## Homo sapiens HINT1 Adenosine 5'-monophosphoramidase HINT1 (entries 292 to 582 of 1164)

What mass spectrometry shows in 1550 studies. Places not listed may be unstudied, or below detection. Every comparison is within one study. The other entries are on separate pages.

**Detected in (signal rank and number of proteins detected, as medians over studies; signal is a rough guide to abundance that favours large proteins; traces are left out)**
- skeletal muscle; no. 310 of 2100 (17 studies, middle half 240 to 590)
- THP-1 cells (Homo sapiens with Mycobacterium marinum); no. 370 of 3100 (1 study)
- A2780 cells; no. 520 of 6100 (4 studies, 370 to 1800)
- MKL-1 cells (Homo sapiens with Merkel cell polyomavirus); no. 420 of 3900 (1 study)
- dorsolateral prefrontal cortex; no. 360 of 2800 (1 study)
- prefrontal cortex; no. 270 of 1600 (3 studies, 59 to 1300)
- thrombus; no. 320 of 2300 (1 study)
- A549 cells (Homo sapiens with Severe acute respiratory syndrome coronavirus 2); no. 430 of 4100 (4 studies, 180 to 1100)
- tear fluid and conjunctival cells; no. 220 of 1100 (1 study)
- RKO cells; no. 510 of 5600 (8 studies, middle half 330 to 1100)
- anterior lens capsule; no. 500 of 5500 (1 study)
- hepatocyte spheroids; no. 390 of 3200 (3 studies, 170 to 910)
- SK-OV-3 cells; no. 400 of 3400 (6 studies, 83 to 1000)
- premotor cortex; no. 420 of 3700 (1 study)
- A375 cells; no. 510 of 5600 (16 studies, middle half 310 to 680)
- N/TERT keratinocytes; no. 470 of 4700 (1 study)
- Expi293F cells; no. 400 of 3400 (1 study)
- tonsil; no. 410 of 3600 (2 studies, 240 to 590)
- seminal vesicle; no. 300 of 1800 (1 study)
- pancreatic tumor; no. 500 of 5100 (4 studies, 390 to 1300)
- LNCaP cells; no. 490 of 5000 (8 studies, middle half 360 to 890)
- A431/CCKBR cells; no. 420 of 3500 (1 study)
- kidney perfusate; no. 120 of 310 (1 study)
- SKOV3-IP1 cells; no. 560 of 6300 (1 study)
- reticulocytes; no. 240 of 1200 (1 study)
- high-grade glioma; no. 410 of 3500 (2 studies, 350 to 480)
- monocyte-derived mature dendritic cells; no. 440 of 3900 (1 study)
- type 1 skeletal muscle fibers; no. 310 of 1900 (1 study)
- kidney organoids; no. 440 of 3800 (2 studies)
- K562 cells; no. 550 of 5900 (23 studies, middle half 260 to 1200)
- iPSC-derived dopaminergic neurons; no. 660 of 8800 (1 study)
- WM-266-4 cells; no. 350 of 2500 (1 study)
- endometrium; no. 450 of 4000 (1 study)
- triple-negative breast cancer cells; no. 340 of 2300 (1 study)
- 92-1 cells; no. 390 of 2900 (1 study)
- outer foreskin; no. 180 of 600 (1 study)
- PL-21 cells; no. 540 of 5700 (1 study)
- RD cells; no. 630 of 7700 (2 studies, 600 to 660)
- naive B cells; no. 410 of 3300 (2 studies, 340 to 480)
- iPSC-derived cardiomyocytes; no. 560 of 6000 (7 studies, 110 to 1800)
- AC16 cells; no. 580 of 6500 (2 studies, 500 to 660)
- KG-1a cells; no. 560 of 6000 (1 study)
- intrahepatic cholangiocarcinoma cell lines; no. 370 of 2700 (1 study)
- JJN-3 cells; no. 670 of 8400 (1 study)
- ACH-3P cells; no. 370 of 2600 (1 study)
- pelvis; no. 540 of 5400 (1 study)
- SKM-1 cells; no. 560 of 6000 (1 study)
- colorectal tumor; no. 460 of 4000 (5 studies, 200 to 1900)
- skin fibroblasts; no. 480 of 4400 (7 studies, 370 to 890)
- umbilical cord blood; no. 340 of 2200 (1 study)
- mesenchymal stem cells; no. 580 of 6300 (3 studies, 360 to 3100)
- NCI-H23 cells; no. 540 of 5400 (2 studies, 390 to 690)
- LS1034 cells; no. 650 of 7900 (1 study)
- teratoma; no. 430 of 3400 (1 study)
- liver; no. 500 of 4700 (20 studies, middle half 360 to 1400)
- BEAS-2B cells; no. 370 of 2500 (3 studies, 300 to 720)
- MM6 cells; no. 570 of 5900 (1 study)
- cancer cell lines; no. 610 of 6900 (2 studies, 520 to 700)
- colon cancer cells; no. 580 of 6100 (1 study)
- low-grade serous ovarian carcinoma cell lines; no. 550 of 5500 (1 study)
- H9 embryonic stem cells; no. 500 of 4600 (1 study)
- A549 cells (Homo sapiens with Influenza A virus); no. 620 of 7100 (4 studies, 130 to 2400)
- SaOS-2 cells; no. 550 of 5400 (2 studies, 240 to 850)
- skull bone marrow; no. 490 of 4300 (1 study)
- tear fluid; no. 390 of 2700 (6 studies, 210 to 870)
- NCI-H660 cells; no. 730 of 9500 (1 study)
- HPNE cells; no. 530 of 4900 (1 study)
- EOL-1 cells; no. 570 of 5900 (1 study)
- HepaRG cells; no. 350 of 2200 (3 studies, 85 to 590)
- pericytes (Homo sapiens with Severe acute respiratory syndrome coronavirus 2); no. 610 of 6500 (1 study)
- white blood cells; no. 350 of 2100 (2 studies, 100 to 590)
- colon; no. 500 of 4300 (9 studies, middle half 380 to 970)
- NCI-H1975 cells; no. 560 of 5500 (2 studies, 170 to 960)
- liver metastasis; no. 640 of 7000 (1 study)
- subcutaneous adipose tissue; no. 420 of 3100 (4 studies, 250 to 750)
- MDA-MB-231 cells; no. 490 of 4100 (40 studies, middle half 200 to 840)
- inner foreskin; no. 180 of 580 (1 study)
- bone marrow mesenchymal stromal cells; no. 530 of 4800 (2 studies, 400 to 660)
- oral squamous cell carcinoma; no. 520 of 4600 (1 study)
- HepAD38 cells; no. 510 of 4400 (1 study)
- keratinocytes; no. 490 of 4100 (6 studies, 140 to 870)
- 293T cells (Homo sapiens with Severe acute respiratory syndrome coronavirus 2); no. 670 of 7600 (1 study)
- CHME3 cells; no. 480 of 3800 (1 study)
- monocyte-derived mature dendritic cells (Homo sapiens with Human alphaherpesvirus 1); no. 480 of 3900 (1 study)
- melanoma; no. 660 of 7300 (3 studies, 86 to 1800)
- retina; no. 500 of 4100 (2 studies, 190 to 800)
- Mono-Mac-6 cells; no. 600 of 6000 (1 study)
- 451Lu cells; no. 490 of 4000 (1 study)
- glioma stem cells; no. 650 of 7000 (3 studies, 500 to 770)
- naive pluripotent stem cells; no. 510 of 4300 (1 study)
- monocyte-derived dendritic cells; no. 360 of 2100 (1 study)
- internal thoracic artery endothelial cells; no. 430 of 3000 (1 study)
- A1847 cells; no. 520 of 4400 (1 study)
- BT40 cells; no. 540 of 4600 (1 study)
- B cells; no. 520 of 4400 (2 studies, 500 to 540)
- iPSC-derived podocytes; no. 460 of 3400 (1 study)
- MV4-11 cells; no. 630 of 6300 (6 studies, 150 to 1000)
- air-liquid interface bronchial epithelial cultures (Homo sapiens with Rhinovirus C); no. 350 of 1900 (1 study)
- iPSC-derived neurons; no. 650 of 6600 (5 studies, 190 to 2200)
- rectal cancer; no. 500 of 4000 (1 study)
- enteroids; no. 640 of 6300 (1 study)
- neurons; no. 610 of 5800 (1 study)
- cholangiocytes; no. 700 of 7500 (1 study)
- right atrial appendage; no. 510 of 3900 (1 study)
- SQ20B cells; no. 460 of 3200 (1 study)
- Hep3B2.1-7 cells; no. 660 of 6600 (1 study)
- lentoid bodies; no. 760 of 8700 (1 study)
- cancer-associated fibroblasts; no. 670 of 6700 (2 studies, 580 to 760)
- SiHa cells (Homo sapiens with Human papillomavirus type 16); no. 510 of 3900 (1 study)
- prostate; no. 410 of 2500 (3 studies, 120 to 740)
- olfactory bulb; no. 450 of 3000 (2 studies, 270 to 630)
- RC-K8 cells; no. 730 of 7800 (1 study)
- SW620 cells; no. 490 of 3500 (5 studies, 280 to 700)
- UM-UC-3 cells; no. 590 of 5200 (1 study)
- intestinal epithelial cell monolayers; no. 610 of 5500 (1 study)
- OCI-AML2 cells; no. 600 of 5200 (2 studies, 420 to 780)
- UPMD2 cells; no. 470 of 3200 (1 study)
- cortical plate; no. 420 of 2600 (1 study)
- HUVEC; no. 660 of 6300 (6 studies, 160 to 1900)
- SUM159PT cells; no. 620 of 5600 (6 studies, 200 to 2700)
- MEG-01 cells; no. 720 of 7300 (2 studies, 160 to 1300)
- foreskin fibroblasts; no. 460 of 3000 (3 studies, 380 to 3900)
- double-positive cells; no. 640 of 5800 (1 study)
- THP-1 cells; no. 560 of 4400 (16 studies, middle half 320 to 840)
- OCI-AML5 cells; no. 650 of 5900 (1 study)
- Huh1 cells; no. 650 of 5900 (2 studies, 160 to 1100)
- meibomian gland carcinoma cells; no. 520 of 3800 (1 study)
- UPMM3 cells; no. 480 of 3200 (1 study)
- CD4+CCR6+ T cells; no. 600 of 5000 (1 study)
- peripheral blood leukemia cells; no. 640 of 5600 (3 studies, 600 to 780)
- mature monocyte-derived dendritic cells (Homo sapiens with human herpesvirus 2); no. 530 of 3800 (1 study)
- left ventricle myocardium; no. 360 of 1700 (2 studies, 210 to 500)
- HPAC cells; no. 420 of 2400 (3 studies, 220 to 750)
- HL-60 cells; no. 580 of 4600 (6 studies, 480 to 2000)
- pelvis bone marrow; no. 640 of 5500 (1 study)
- heart left ventricle; no. 480 of 3100 (5 studies, 390 to 1600)
- neural stem cell spheroids; no. 440 of 2600 (1 study)
- conventional CD4+ T cells; no. 470 of 3000 (1 study)
- SK-HEP-1 cells; no. 520 of 3600 (1 study)
- HFF-1 cells; no. 600 of 4700 (4 studies, 150 to 980)
- Huh7 cells; no. 720 of 6900 (13 studies, middle half 480 to 880)
- HEK293A cells; no. 580 of 4400 (1 study)
- HCT116 cells; no. 620 of 5100 (34 studies, middle half 390 to 1100)
- circulating osteoprogenitor cells; no. 470 of 2900 (1 study)
- ascending colon; no. 420 of 2300 (1 study)
- MOLM-13 cells; no. 610 of 4800 (4 studies, 110 to 1100)
- CD8+ CAR-T cells; no. 700 of 6400 (1 study)
- urinary bladder; no. 600 of 4600 (1 study)
- monocyte-derived mature dendritic cells (Homo sapiens with Human alphaherpesvirus 2); no. 550 of 3900 (1 study)
- pericytes (Homo sapiens with Human immunodeficiency virus 1 with Severe acute respiratory syndrome coronavirus 2); no. 720 of 6500 (1 study)
- LNCaP AI cells; no. 730 of 6700 (1 study)
- aortic endothelial cells; no. 700 of 6100 (2 studies, 280 to 1100)
- astrocytes; no. 560 of 4000 (3 studies, 450 to 1700)
- OVCAR-3 cells; no. 760 of 7300 (3 studies, 180 to 3500)
- urothelial tumor cells; no. 540 of 3700 (1 study)
- epidermal keratinocytes; no. 450 of 2600 (2 studies, 250 to 650)
- MNT-1 cells; no. 680 of 5800 (2 studies, 190 to 1200)
- ocular surface; no. 360 of 1600 (1 study)
- Calu-3 cells (Homo sapiens with Severe acute respiratory syndrome coronavirus 2); no. 780 of 7400 (4 studies, 220 to 3100)
- mural thrombus; no. 380 of 1700 (1 study)
- thyroid gland; no. 570 of 4000 (3 studies, 340 to 640)
- kidney cortex; no. 620 of 4600 (2 studies, 540 to 690)
- CD8+ T cell clones; no. 480 of 2800 (1 study)
- lung adenocarcinoma cells; no. 680 of 5600 (3 studies, 380 to 900)
- visceral adipose tissue; no. 430 of 2300 (3 studies, 370 to 750)
- H1792 cells; no. 490 of 2900 (1 study)
- coronary artery smooth muscle cells; no. 550 of 3600 (2 studies, 420 to 680)
- pancreatic duct-like organoids; no. 660 of 5200 (2 studies, 310 to 1000)
- MDA-MB-468 cells; no. 690 of 5600 (5 studies, 280 to 1800)
- U2OS cells; no. 660 of 5200 (18 studies, middle half 380 to 1100)
- lung microvascular endothelial cells; no. 620 of 4600 (1 study)
- SCC61 cells; no. 530 of 3300 (1 study)
- BJ-5ta cells; no. 740 of 6400 (1 study)
- red blood cells; no. 230 of 620 (6 studies, 79 to 360)
- ML-2 cells; no. 710 of 5800 (1 study)
- substantia nigra; no. 530 of 3200 (4 studies, 320 to 590)
- spinal cord; no. 270 of 820 (1 study)
- spleen; no. 530 of 3200 (1 study)
- MCF7 cells; no. 610 of 4200 (35 studies, middle half 300 to 1000)
- MIA PaCa-2 cells; no. 670 of 5100 (13 studies, middle half 320 to 860)
- induced hepatocytes; no. 720 of 5900 (1 study)
- SET-2 cells; no. 720 of 5900 (1 study)
- articular chondrocytes; no. 590 of 4000 (2 studies, 330 to 850)
- induced pluripotent stem cells; no. 770 of 6700 (19 studies, middle half 470 to 1100)
- MO3.13 cells; no. 420 of 2000 (3 studies, 190 to 570)
- OE33 cells; no. 640 of 4600 (2 studies, 250 to 1000)
- pancreatic cancer cells; no. 750 of 6300 (3 studies, 510 to 1900)
- peripheral blood AML blasts; no. 700 of 5500 (1 study)
- gastric tumor stroma; no. 370 of 1500 (1 study)
- T cells; no. 520 of 3000 (5 studies, 74 to 670)
- KG-1 cells; no. 740 of 6000 (1 study)
- subplate; no. 270 of 830 (1 study)
- bronchial epithelial cells; no. 580 of 3700 (3 studies, 150 to 700)
- C1R cells; no. 450 of 2200 (1 study)
- esophagus; no. 660 of 4600 (4 studies, 240 to 1200)
- pancreas; no. 580 of 3600 (6 studies, 150 to 890)
- SIG-M5 cells; no. 740 of 5800 (1 study)
- cerebellum; no. 600 of 3700 (5 studies, 250 to 710)
- AGS cells; no. 710 of 5300 (3 studies, 420 to 790)
- Panc 10.05 cells; no. 720 of 5500 (1 study)
- adipose-derived stem cells; no. 540 of 3100 (1 study)
- WM239A cells; no. 830 of 7200 (1 study)
- dermal interstitial fluid; no. 350 of 1300 (1 study)
- CuFi-5 cells; no. 600 of 3700 (1 study)
- Huh7 cells (Homo sapiens with Poliovirus); no. 420 of 1800 (1 study)
- JSQ-3 cells; no. 560 of 3300 (1 study)
- SK-N-SH cells (Homo sapiens with Japanese encephalitis virus); no. 560 of 3200 (1 study)
- amnion; no. 460 of 2100 (1 study)
- MelJuSo cells; no. 700 of 5000 (2 studies, 530 to 880)
- lung airway cells; no. 380 of 1500 (1 study)
- SK-N-SH cells (Homo sapiens with West Nile virus); no. 560 of 3200 (1 study)
- AML cells; no. 770 of 5800 (4 studies, 280 to 2800)
- Huh7 cells (Homo sapiens with Severe acute respiratory syndrome coronavirus 2); no. 770 of 5900 (2 studies, 720 to 820)
- Huh7 cells (Homo sapiens with Zika virus); no. 430 of 1800 (1 study)
- LS174T cells; no. 690 of 4700 (2 studies, 270 to 1100)
- cortical organoids; no. 700 of 4800 (5 studies, 200 to 1700)
- SK-N-SH cells; no. 580 of 3300 (1 study)
- ovary; no. 610 of 3600 (2 studies, 560 to 660)
- pancreatic islets; no. 690 of 4700 (3 studies, 380 to 1000)
- tumor-associated macrophages; no. 690 of 4700 (2 studies, 640 to 750)
- neuroblastoma cells; no. 630 of 3800 (1 study)
- NCH82 cells; no. 520 of 2600 (1 study)
- trophoblast stem cells; no. 740 of 5200 (2 studies, 370 to 1100)
- cerebellar cortex; no. 350 of 1100 (2 studies, 260 to 430)
- carotid atherosclerotic plaque; no. 570 of 3000 (2 studies, 500 to 630)
- OKF6/TERT1 cells; no. 660 of 4100 (1 study)
- left ventricle; no. 730 of 5000 (5 studies, 330 to 1800)
- skull; no. 670 of 4200 (2 studies, 410 to 930)
- BxPC-3 cells; no. 600 of 3300 (3 studies, 290 to 610)
- LUHMES cells; no. 710 of 4700 (2 studies, 480 to 940)
- HCT-15 cells; no. 800 of 5900 (2 studies, 23 to 1600)
- acute myeloid leukemia cells; no. 680 of 4300 (1 study)
- lung tumor; no. 720 of 4700 (5 studies, 350 to 1300)
- SNU-C5 cells (Homo sapiens with Escherichia coli); no. 990 of 9100 (1 study)
- nasal secretions; no. 390 of 1400 (1 study)
- SK-N-SH cells (Homo sapiens with Severe acute respiratory syndrome coronavirus 2); no. 710 of 4600 (1 study)
- iPSC-derived midbrain progenitor cells; no. 850 of 6700 (1 study)
- bronchoalveolar lavage fluid; no. 460 of 2000 (3 studies, 340 to 800)
- CD8+ T cells; no. 510 of 2400 (4 studies, 140 to 820)
- ChiPS4 cells; no. 650 of 3900 (1 study)
- Ishikawa cells; no. 770 of 5400 (2 studies, 260 to 1300)
- SEM cells; no. 950 of 8100 (1 study)
- gingival fibroblasts (Homo sapiens with Human alphaherpesvirus 1); no. 760 of 5200 (1 study)
- pancreatic neuroendocrine neoplasm; no. 880 of 7000 (1 study)
- aortic smooth muscle cells; no. 770 of 5300 (1 study)
- sperm; no. 540 of 2600 (9 studies, middle half 280 to 790)
- HAP1 cells; no. 890 of 7000 (12 studies, middle half 440 to 1800)
- MOLT-4 cells; no. 800 of 5600 (2 studies, 390 to 1200)
- ventricular zone; no. 540 of 2600 (1 study)
- meninges; no. 560 of 2800 (2 studies, 340 to 790)
- myocardium; no. 570 of 2800 (1 study)
- kidney tubular epithelial cells; no. 1000 of 9200 (1 study)
- skeletal muscle myotubes; no. 630 of 3400 (2 studies, 570 to 690)
- monocyte-derived macrophages; no. 670 of 3900 (10 studies, middle half 420 to 790)
- ERα-CALUX cells; no. 740 of 4700 (1 study)
- medial ganglionic eminence; no. 300 of 760 (1 study)
- dental pulp stem cells; no. 720 of 4400 (1 study)
- SNU-387 cells; no. 860 of 6300 (2 studies, 86 to 1600)
- adipocytes; no. 670 of 3700 (2 studies, 660 to 680)
- HaCaT cells; no. 550 of 2500 (9 studies, middle half 270 to 1100)
- striatum; no. 320 of 840 (1 study)
- EA.hy926 cells; no. 970 of 7900 (2 studies, 250 to 1700)
- NB1 cells; no. 1000 of 8300 (2 studies, 620 to 1400)
- Caco-2 cells (Homo sapiens with Severe acute respiratory syndrome coronavirus 2); no. 790 of 5100 (4 studies, 700 to 860)
- brain microvascular endothelial cells; no. 770 of 4900 (5 studies, 620 to 890)
- Calu-3 cells; no. 960 of 7400 (2 studies, 200 to 1700)
- sweat; no. 340 of 920 (2 studies, 330 to 340)
- urothelial tumoroids; no. 690 of 3800 (1 study)
- testicular peritubular cells; no. 570 of 2600 (2 studies, 400 to 740)
- bone marrow mesenchymal stem cells; no. 710 of 4000 (3 studies, 180 to 4300)
- adipose tissue mast cells; no. 610 of 3000 (1 study)
- iPSC-derived cardiac cells; no. 930 of 6800 (1 study)
- UMRC-2 cells; no. 560 of 2400 (1 study)
- UPMM2 cells; no. 620 of 3000 (1 study)
- skin-derived mast cells; no. 730 of 4100 (1 study)
- monocytes; no. 620 of 3000 (3 studies, 380 to 740)
- SNU-C5 cells; no. 1000 of 8000 (1 study)
- SW1990 cells; no. 970 of 7000 (1 study)
- DKFZ-BT40 cells; no. 870 of 5600 (1 study)
- frontal lobe; no. 630 of 3000 (1 study)
- LNCaP-abl cells; no. 500 of 1900 (1 study)
- HD-MB03 cells; no. 760 of 4300 (2 studies, 210 to 1300)
- endometrial stromal cells; no. 410 of 1300 (1 study)
- vestibular schwannoma; no. 270 of 530 (1 study)
- dental pulp; no. 340 of 870 (1 study)
- regulatory T cells; no. 650 of 3100 (1 study)
- A-498 cells; no. 860 of 5300 (2 studies, 160 to 1600)
- MFM223 and MDA-MB-231 cells; no. 980 of 6900 (1 study)
- epidermis; no. 560 of 2300 (3 studies, 350 to 790)
- MUTZ-3 cells; no. 760 of 4200 (1 study)
- skin mast cells; no. 640 of 2900 (1 study)